**scyllo-Inositol**

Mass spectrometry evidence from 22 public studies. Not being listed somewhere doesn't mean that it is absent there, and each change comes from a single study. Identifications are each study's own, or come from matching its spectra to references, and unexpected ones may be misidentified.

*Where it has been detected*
  urine (Homo sapiens)	3 studies
  blood serum (Homo sapiens)	2 studies
  embryo (Hordeum vulgare)	2 studies
  lung (Mus musculus)	2 studies
  blood serum (Mus musculus)	2 studies
  leaf (Brassica nigra)	1 study
  scalp (Homo sapiens)	1 study
  blood plasma (Homo sapiens)	1 study
  liver (Homo sapiens)	1 study
  red blood cells (Homo sapiens)	1 study
  HEK293T cells (Homo sapiens)	1 study
  brain (Mesocricetus auratus)	1 study
  brain (Mus musculus)	1 study
  hindbrain (Mus musculus)	1 study
  kidney (Mus musculus)	1 study
  seed (Vigna unguiculata)	1 study

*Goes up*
  8% hypoxia for 2 days vs normoxia — serum of mice — 1.6x (n=8)
  UQCRC1 knockout vs wild type — human HEK293T cells — 2.3x (n=6)
  germinated 24 h (30 °C, 6 h light, 110% water) vs soaked 5 h — seeds of cowpea (Vigna unguiculata) — 3.3x (n=3)
  35 °C vs 25 °C germination, both dark and 80% water — seeds of cowpea (Vigna unguiculata) — 3.5x (n=3)
  nitrogen deficiency vs nitrogen sufficient, both well watered — shoots of Arabidopsis thaliana accession Col-0 — 2x (n=6)
  combined drought and nitrogen deficiency vs well watered nitrogen sufficient — shoots of Arabidopsis thaliana accession Col-0 — 1.8x (n=8)
  nitrogen deficiency vs nitrogen sufficient, both well watered — shoots of Arabidopsis thaliana accession Bur-0 — 2.3x (n=7)
  combined drought and nitrogen deficiency vs well watered nitrogen sufficient — shoots of Arabidopsis thaliana accession Bur-0 — 1.7x (n=7)
  nitrogen deficiency vs nitrogen sufficient, both well watered — shoots of Arabidopsis thaliana accession Cvi-0 — 1.5x (n=7)

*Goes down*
  ozone (2 ppm, 3 h) vs room air in WT mice — lungs of 10-week-old female WT C57BL/6J mice — 1.6x (n=8)
  db/db vs WT, both exposed to room air — lungs of 10-week-old female db/db mice vs lungs of 10-week-old female WT C57BL/6J mice — 2.2x (n=8)
  soaked 5 h vs control (unsoaked) seeds — seeds of cowpea (Vigna unguiculata) — 2x (n=3)